## Protein composition of human MDA-MB-231 breast cancer cells [1-237 of 1187]

MDA-MB-231 is a triple-negative human breast adenocarcinoma line with a mesenchymal-like, highly invasive phenotype. Cells were synchronized at interphase, mitosis and cytokinesis, and whole-cell proteins were digested and labelled with stable-isotope dimethyl tags. This page pools the three stages.

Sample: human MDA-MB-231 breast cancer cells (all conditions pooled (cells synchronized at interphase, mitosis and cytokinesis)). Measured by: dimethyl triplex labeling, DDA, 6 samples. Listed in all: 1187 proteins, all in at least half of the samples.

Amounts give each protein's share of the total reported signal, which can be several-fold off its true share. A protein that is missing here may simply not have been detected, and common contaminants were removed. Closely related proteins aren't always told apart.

1. VIM | 5.1%
2. ACTB | 5.1%
3. EEF1A1/EEF1A1P5 | 3%
4. TUBB4B/TUBB4A | 2.8%
5. TUBA1B | 2.5%
6. PKM | 2%
7. ENO1 | 2%
8. ANXA2/ANXA2P2 | 1.9%
9. GAPDH | 1.9%
10. HSP90AA1 | 1.7%
11. HSPA8 | 1.6%
12. ACTN4 | 1.3%
13. FLNA | 1.3%
14. ALDOA | 1.1%
15. HSP90AB1 | 1%
16. ANXA1 | 1%
17. AHNAK | 1%
18. PPIA | 0.97%
19. PGK1 | 0.89%
20. LDHA | 0.89%
21. TPI1 | 0.89%
22. H2AC11/H2AC14/H2AJ/… | 0.85%
23. PFN1 | 0.84%
24. MYH9 | 0.84%
25. LMNA | 0.83%
26. H4C1 | 0.8%
27. PLEC | 0.8%
28. TUBB | 0.74%
29. MSN | 0.74%
30. FLNB | 0.71%
31. HSPA5 | 0.68%
32. EEF2 | 0.68%
33. NME2 | 0.65%
34. KRT8 | 0.57%
35. CFL1 | 0.56%
36. CLIC1 | 0.55%
37. ANXA5 | 0.55%
38. CLTC | 0.54%
39. YWHAE | 0.51%
40. EEF1G | 0.49%
41. HNRNPA2B1 | 0.47%
42. CALR | 0.43%
43. PRDX1 | 0.43%
44. TLN1 | 0.43%
45. H2BC13/H2BC9/H2BC15/… | 0.41%
46. NPM1 | 0.41%
47. EIF4A1 | 0.4%
48. HSP90B1 | 0.4%
49. YWHAZ | 0.38%
50. CALM1 | 0.37%
51. LDHB | 0.37%
52. H3C1/H3-3A/H3C15/… | 0.35%
53. LGALS1 | 0.35%
54. KRT19 | 0.35%
55. P4HB | 0.34%
56. H1-4/H1-2/H1-3/… | 0.33%
57. ACTN1 | 0.32%
58. PDIA3 | 0.31%
59. RPSA | 0.3%
60. ACTA1/ACTC1/ACTA2/… | 0.29%
61. HNRNPA1/HNRNPA1L2 | 0.29%
62. NCL | 0.28%
63. KRT18 | 0.28%
64. HNRNPK | 0.27%
65. EIF5A/EIF5A2/EIF5AL1 | 0.27%
66. VCP | 0.27%
67. EZR | 0.26%
68. TKT | 0.25%
69. TGM2 | 0.25%
70. YWHAB | 0.24%
71. STIP1 | 0.23%
72. PGAM1 | 0.23%
73. SPTAN1 | 0.23%
74. TXN | 0.23%
75. MYL6 | 0.23%
76. TPM4 | 0.22%
77. TCP1 | 0.22%
78. GDI2 | 0.21%
79. KPNB1 | 0.21%
80. CCT3 | 0.21%
81. HSPA1A/HSPA1B | 0.21%
82. WDR1 | 0.2%
83. NAMPT | 0.2%
84. RACK1 | 0.2%
85. CCT8 | 0.2%
86. FASN | 0.19%
87. RPS2 | 0.19%
88. HSPB1 | 0.19%
89. PCBP1 | 0.19%
90. KRT7 | 0.19%
91. CCT2 | 0.19%
92. S100A6 | 0.19%
93. RPL7 | 0.19%
94. PARP1 | 0.19%
95. MT2A/MT1X/MT1G/… | 0.18%
96. PPIB | 0.18%
97. HNRNPD | 0.18%
98. CSE1L | 0.18%
99. VCL | 0.17%
100. SPTBN1 | 0.17%
101. ANXA6 | 0.17%
102. ARHGDIA | 0.17%
103. MDH2 | 0.17%
104. UBA1 | 0.17%
105. RPL4 | 0.17%
106. AHCY | 0.16%
107. PABPC1/PABPC3 | 0.16%
108. CTSD | 0.16%
109. TMSB4X | 0.16%
110. RPL6 | 0.16%
111. RPS8 | 0.16%
112. RPL13 | 0.16%
113. RAN | 0.16%
114. MYOF | 0.16%
115. HSPD1 | 0.15%
116. RPL5 | 0.15%
117. ITGB1 | 0.15%
118. PDIA4 | 0.15%
119. HSPA9 | 0.15%
120. VDAC1 | 0.15%
121. PRDX2 | 0.15%
122. RPS3A | 0.15%
123. SFN | 0.15%
124. SERPINH1 | 0.15%
125. GANAB | 0.15%
126. CAPG | 0.15%
127. TUBB8 | 0.14%
128. RPS4X | 0.14%
129. EEF1D | 0.14%
130. NONO | 0.14%
131. RPLP0/RPLP0P6 | 0.14%
132. CCT6A | 0.14%
133. GSTO1 | 0.14%
134. CAP1 | 0.14%
135. ATP5F1B | 0.14%
136. HSPE1 | 0.14%
137. LASP1 | 0.14%
138. CAPN2 | 0.13%
139. HNRNPH1 | 0.13%
140. SQSTM1 | 0.13%
141. PRDX6 | 0.13%
142. FLNC | 0.13%
143. PLIN3 | 0.13%
144. DHX9 | 0.13%
145. DYNC1H1 | 0.13%
146. PA2G4 | 0.12%
147. TUBA1C | 0.12%
148. TALDO1 | 0.12%
149. RNH1 | 0.12%
150. ACLY | 0.12%
151. RPS27A/UBC/UBB/… | 0.12%
152. NAP1L1 | 0.12%
153. HNRNPU | 0.12%
154. GPI | 0.12%
155. CCT4 | 0.12%
156. PTBP1 | 0.12%
157. H2BC3/H2BC21/H2BC17/… | 0.12%
158. RPL3 | 0.12%
159. RPLP2 | 0.11%
160. S100A11 | 0.11%
161. PDIA6 | 0.11%
162. RPS3 | 0.11%
163. TAGLN2 | 0.11%
164. HINT1 | 0.11%
165. RPL10/RPL10L | 0.11%
166. CCT5 | 0.11%
167. PARK7 | 0.11%
168. RPL7A | 0.1%
169. IQGAP1 | 0.1%
170. RPS13 | 0.1%
171. HNRNPM | 0.1%
172. YWHAQ | 0.1%
173. HNRNPL | 0.1%
174. BASP1 | 0.1%
175. PDCD6IP | 0.1%
176. PEBP1 | 0.1%
177. CORO1C | 0.1%
178. RPS12 | 0.1%
179. PSMA1 | 0.1%
180. S100A10 | 0.099%
181. RPS20 | 0.098%
182. CACYBP | 0.098%
183. HSPH1 | 0.098%
184. ACTR3 | 0.097%
185. RAC1/RAC3 | 0.096%
186. LCP1 | 0.095%
187. ATP5F1A | 0.095%
188. PPP2R1A | 0.095%
189. EEF1B2 | 0.092%
190. DDX5 | 0.091%
191. CD44 | 0.091%
192. MTHFD1 | 0.091%
193. RPS18 | 0.091%
194. RPL23 | 0.091%
195. RPL29 | 0.09%
196. ANXA3 | 0.089%
197. EIF4G1 | 0.089%
198. FUS | 0.089%
199. TBCA | 0.089%
200. DDX39B | 0.086%
201. RPL12 | 0.086%
202. PAICS | 0.086%
203. TPT1 | 0.085%
204. DPYSL2 | 0.084%
205. RPL10A | 0.084%
206. PTMA | 0.084%
207. DARS1 | 0.084%
208. ATP1A1 | 0.083%
209. MAPRE1 | 0.082%
210. CCT7 | 0.082%
211. PSMA5 | 0.081%
212. RPL15 | 0.081%
213. PPP1CA | 0.081%
214. HSPA4 | 0.081%
215. MDH1 | 0.081%
216. HNRNPR | 0.08%
217. MACROH2A1 | 0.08%
218. XRCC5 | 0.079%
219. TRIM28 | 0.078%
220. RPL27 | 0.078%
221. KPNA2 | 0.078%
222. YWHAG | 0.077%
223. IMPDH2 | 0.076%
224. RPL27A | 0.076%
225. CKAP4 | 0.075%
226. GSTP1 | 0.075%
227. RHOA | 0.074%
228. SUMO2/SUMO4 | 0.074%
229. SFPQ | 0.074%
230. SRSF3 | 0.074%
231. PPA1 | 0.074%
232. PSMC2 | 0.074%
233. RPL32 | 0.073%
234. RPS9 | 0.073%
235. RPL8 | 0.073%
236. HNRNPC/HNRNPCL1/HNRNPCL3/… | 0.073%
237. PTGES3 | 0.072%

Vimentin and actin lead the list, and actin-binding and adhesion proteins such as filamins, alpha-actinin-4, myosin-9, plectin, moesin and talin rank high, consistent with the mesenchymal, migratory character of this line. Keratin 8 is detected, but well below the level seen in luminal breast cancer cells.